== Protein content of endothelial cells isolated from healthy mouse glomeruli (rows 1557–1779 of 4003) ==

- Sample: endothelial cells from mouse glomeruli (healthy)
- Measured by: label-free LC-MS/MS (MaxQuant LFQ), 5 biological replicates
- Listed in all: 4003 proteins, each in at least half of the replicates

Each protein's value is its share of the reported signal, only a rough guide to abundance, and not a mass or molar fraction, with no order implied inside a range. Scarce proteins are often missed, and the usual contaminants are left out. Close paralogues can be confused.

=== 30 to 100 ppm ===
gene,protein
Aak1,AP2-associated protein kinase 1
Abcc4,ATP-binding cassette sub-family C member 4
Abhd16a,Phosphatidylserine lipase ABHD16A
Acad10,Acyl-CoA dehydrogenase family member 10
Acsl5,Long-chain-fatty-acid--CoA ligase 5
Actbl2,Beta-actin-like protein 2
Actr1b,Beta-centractin
Adgrl2,Adhesion G protein-coupled receptor L2
Afap1l1,Actin filament-associated protein 1-like 1
Agpat4,1-acyl-sn-glycerol-3-phosphate acyltransferase delta
Ahctf1,Protein ELYS
Ahsa1,Activator of 90 kDa heat shock protein ATPase homolog 1
Akap8,A-kinase anchor protein 8
Aldh7a1,Alpha-aminoadipic semialdehyde dehydrogenase
Alox12,Polyunsaturated fatty acid lipoxygenase ALOX12
Anp32e,Acidic leucine-rich nuclear phosphoprotein 32 family member E
Arhgap27,Rho GTPase-activating protein 27
Arid1a,AT-rich interactive domain-containing protein 1A
Arl8b,ADP-ribosylation factor-like protein 8B
Arpc3,Actin-related protein 2/3 complex subunit 3
Asah1,Acid ceramidase
Atad3a,ATPase family AAA domain-containing protein 3A
Atp13a3,Polyamine-transporting ATPase 13A3
Atp2b4,Plasma membrane calcium-transporting ATPase 4
B2m,Beta-2-microglobulin
Baiap2,BAR/IMD domain-containing adapter protein 2
Bzw2,eIF5-mimic protein 1
C2cd2,C2 domain-containing protein 2
Ccdc93,Coiled-coil domain-containing protein 93
Cdc42ep4,Cdc42 effector protein 4
Cers2,Ceramide synthase 2
Clasp1,CLIP-associating protein 1
Clptm1,Putative lipid scramblase CLPTM1
Cnpy2,Protein canopy homolog 2
Cnpy4,Protein canopy homolog 4
Comt,Catechol O-methyltransferase
Copz1,Coatomer subunit zeta-1
Cox5b,"Cytochrome c oxidase subunit 5B, mitochondrial"
Crat,Carnitine O-acetyltransferase
Creb1,Cyclic AMP-responsive element-binding protein 1
Csnk1d,Casein kinase I isoform delta
Cul4a,Cullin-4A
Czib,CXXC motif containing zinc binding protein
Dhrs1,Dehydrogenase/reductase SDR family member 1
Dip2b,Disco-interacting protein 2 homolog B
Eci2,Enoyl-CoA delta isomerase 2
Eif2a,Eukaryotic translation initiation factor 2A
Eif3m,Eukaryotic translation initiation factor 3 subunit M
Eif6,Eukaryotic translation initiation factor 6
Elob,Elongin-B
Eml2,Echinoderm microtubule-associated protein-like 2
Erh,Enhancer of rudimentary homolog
Erp29,Endoplasmic reticulum resident protein 29
Etf1,Eukaryotic peptide chain release factor subunit 1
Exoc1,Exocyst complex component 1
Faf2,FAS-associated factor 2
Fam117b,Protein FAM117B
Fam98b,Protein FAM98B
Fas,Tumor necrosis factor receptor superfamily member 6
Fchsd2,F-BAR and double SH3 domains protein 2
Fhl3,Four and a half LIM domains protein 3
Fkbp15,FK506-binding protein 15
Fkbp5,Peptidyl-prolyl cis-trans isomerase FKBP5
Fnbp1l,Formin-binding protein 1-like
Fundc2,FUN14 domain-containing protein 2
Fxr2,RNA-binding protein FXR2
Garre1,Granule associated Rac and RHOG effector 1
Gatad2a,Transcriptional repressor p66 alpha
Get3,ATPase GET3
Glrx3,Glutaredoxin-3
Golga2,Golgin subfamily A member 2
Gtpbp1,GTP-binding protein 1
H2bu2/H2bc26,H2B.U histone 2
Hibadh,"3-hydroxyisobutyrate dehydrogenase, mitochondrial"
Hibch,"3-hydroxyisobutyryl-CoA hydrolase, mitochondrial"
Hip1r,Huntingtin-interacting protein 1-related protein
Hm13,Signal peptide peptidase
Hmbox1,Homeobox-containing protein 1
Hnrnpdl,Heterogeneous nuclear ribonucleoprotein D-like
Ifi203,Interferon-activable protein 203
Impdh2,Inosine-5'-monophosphate dehydrogenase 2
Inf2,Inverted formin-2
Inpp5d,"Phosphatidylinositol 3,4,5-trisphosphate 5-phosphatase 1"
Ints7,Integrator complex subunit 7
Ist1,IST1 homolog
Itpkb,Kinase
Lama2,Laminin subunit alpha-2
Lemd3,Inner nuclear membrane protein Man1
Lrrc8a,Volume-regulated anion channel subunit LRRC8A
Lrrfip2,Leucine-rich repeat flightless-interacting protein 2
Lxn,Latexin
Magt1,Dolichyl-diphosphooligosaccharide--protein glycosyltransferase subunit MAGT1
Map7d1,MAP7 domain-containing protein 1
Mbd2,Methyl-CpG-binding domain protein 2
Mccc1,"Methylcrotonoyl-CoA carboxylase subunit alpha, mitochondrial"
Mccc2,"Methylcrotonoyl-CoA carboxylase beta chain, mitochondrial"
Mindy1,Ubiquitin carboxyl-terminal hydrolase MINDY-1
Mmut,"Methylmalonyl-CoA mutase, mitochondrial"
Mogs,Mannosyl-oligosaccharide glucosidase
Mpst,3-mercaptopyruvate sulfurtransferase
Msi2,RNA-binding protein Musashi homolog 2
Mtap,S-methyl-5'-thioadenosine phosphorylase
Mtch1,Mitochondrial carrier homolog 1
Mtnd5,NADH-ubiquinone oxidoreductase chain 5
Naa15,"N-alpha-acetyltransferase 15, NatA auxiliary subunit"
Nap1l1,Nucleosome assembly protein 1-like 1
Nars1,"Asparagine--tRNA ligase, cytoplasmic"
Nbea,Neurobeachin
Ncstn,Nicastrin
Ndufa13,NADH dehydrogenase [ubiquinone] 1 alpha subcomplex subunit 13
Ndufb5,"NADH dehydrogenase [ubiquinone] 1 beta subcomplex subunit 5, mitochondrial"
Nebl,LIM zinc-binding domain-containing Nebulette
Nfkb1,Nuclear factor NF-kappa-B p105 subunit
Nhsl2,NHS-like protein 2
Nipsnap1,Protein NipSnap homolog 1
Nova2,RNA-binding protein Nova-2
Npepl1,Probable aminopeptidase NPEPL1
Nphs2,Podocin
Nptn,Neuroplastin
Nr3c1,Glucocorticoid receptor
Nras,GTPase NRas
Nt5c,"5'(3')-deoxyribonucleotidase, cytosolic type"
Nub1,NEDD8 ultimate buster 1
Nup107,Nuclear pore complex protein Nup107
Nup160,Nuclear pore complex protein Nup160
Nup85,Nuclear pore complex protein Nup85
Oas1a,2'-5'-oligoadenylate synthase 1A
Ola1,Obg-like ATPase 1
Oxsr1,Serine/threonine-protein kinase OSR1
Pabpn1,Polyadenylate-binding protein 2
Pafah1b2,Platelet-activating factor acetylhydrolase IB subunit alpha2
Paics,Bifunctional phosphoribosylaminoimidazole carboxylase/phosphoribosylaminoimidazole succinocarboxamide synthetase
Parp3,Protein mono-ADP-ribosyltransferase PARP3
Pbrm1,Protein polybromo-1
Pcdh1,Protocadherin 1
Pdhx,"Pyruvate dehydrogenase protein X component, mitochondrial"
Phospho1,Phosphoethanolamine/phosphocholine phosphatase
Pitrm1,"Presequence protease, mitochondrial"
Plcd1,"1-phosphatidylinositol 4,5-bisphosphate phosphodiesterase delta-1"
Plpbp,Pyridoxal phosphate homeostasis protein
Plscr2,Phospholipid scramblase 2
Plxnb2,Plexin-B2
Poldip3,Polymerase delta-interacting protein 3
Ppp1r12c,Protein phosphatase 1 regulatory subunit 12C
Ppp1r2,Protein phosphatase inhibitor 2
Ppp2r5a,Serine/threonine-protein phosphatase 2A 56 kDa regulatory subunit alpha isoform
Preb,Guanine nucleotide-exchange factor SEC12
Psmb10,Proteasome subunit beta type-10
Psmb2,Proteasome subunit beta type-2
Psmb5,Proteasome subunit beta type-5
Psmb6,Proteasome subunit beta type-6
Pspc1,Paraspeckle component 1
Ptpn1,Tyrosine-protein phosphatase non-receptor type 1
Ptpn11,Tyrosine-protein phosphatase non-receptor type 11
Ptpn12,Tyrosine-protein phosphatase non-receptor type 12
Pvalb,Parvalbumin alpha
Pycr2,Pyrroline-5-carboxylate reductase 2
Qdpr,Dihydropteridine reductase
Rab5a,Ras-related protein Rab-5A
Rab8b,Ras-related protein Rab-8B
Ranbp3,Ran-binding protein 3
Raver1,Ribonucleoprotein PTB-binding 1
Rela,Transcription factor p65
Rhot1,Mitochondrial Rho GTPase 1
Rin3,Ras and Rab interactor 3
Riox1,Ribosomal oxygenase 1
RtcA,RNA 3'-terminal phosphate cyclase
RTRAF,"RNA transcription, translation and transport factor protein"
Rufy1,RUN and FYVE domain-containing protein 1
Sbf2,Myotubularin-related protein 13
Scp2,Sterol carrier protein 2
Sec11a,Signal peptidase complex catalytic subunit SEC11A
Sec24b,"SEC24 homolog B, COPII coat complex component"
Sec62,Translocation protein SEC62
Sh3gl1,Endophilin-A2
Sigirr,Single Ig IL-1-related receptor
Slmap,Sarcolemmal membrane-associated protein
Snrpg,Small nuclear ribonucleoprotein G
Snx12,Sorting nexin-12
Srgap2,SLIT-ROBO Rho GTPase-activating protein 2
Srpra,Signal recognition particle receptor subunit alpha
Srsf10,Serine/arginine-rich splicing factor 10
Srsf4,Serine/arginine-rich splicing factor 4
Stag2,Cohesin subunit SA-2
Stat5b/Stat5a,Signal transducer and activator of transcription 5B
Stk24,Serine/threonine-protein kinase 24
Stoml2,"Stomatin-like protein 2, mitochondrial"
Sts,Steryl-sulfatase
Sugt1,Protein SGT1 homolog
Syne3,Nesprin-3
Taf15,"TAF15 RNA polymerase II, TATA box binding protein (TBP)-associated factor"
Tap1,Antigen peptide transporter 1
Tbcb,Tubulin-folding cofactor B
Tgfb1i1,Transforming growth factor beta-1-induced transcript 1 protein
Thoc1,THO complex subunit 1
Thoc2,THO complex subunit 2
Timm50,Mitochondrial import inner membrane translocase subunit TIM50
Tmem201,Transmembrane protein 201
Tmem205,Transmembrane protein 205
Tmtc3,Protein O-mannosyl-transferase TMTC3
Tmx1,Thioredoxin-related transmembrane protein 1
Tmx4,Thioredoxin-related transmembrane protein 4
Tomm40,Mitochondrial import receptor subunit TOM40 homolog
Trrap,Transformation/transcription domain-associated protein
Tspan14,Tetraspanin-14
Txndc12,Thioredoxin domain-containing protein 12
Txnrd1,"Thioredoxin reductase 1, cytoplasmic"
Uba3,NEDD8-activating enzyme E1 catalytic subunit
Uba7,Ubiquitin-like modifier-activating enzyme 7
Ubap2l,Ubiquitin-associated protein 2-like
Uqcrq,Cytochrome b-c1 complex subunit 8
Usp4,Ubiquitin carboxyl-terminal hydrolase 4
Vamp8,Vesicle-associated membrane protein 8
Vps35l,VPS35 endosomal protein-sorting factor-like
Vrk1,Serine/threonine-protein kinase VRK1
Washc5,WASH complex subunit 5
Wdr37,WD repeat-containing protein 37
Wdr5,WD repeat-containing protein 5
Xpo7,Exportin-7
Ybx3,Y-box-binding protein 3
Zc3hav1,Zinc finger CCCH-type antiviral protein 1
Zmynd11,Zinc finger MYND domain-containing protein 11
Zyx,Zyxin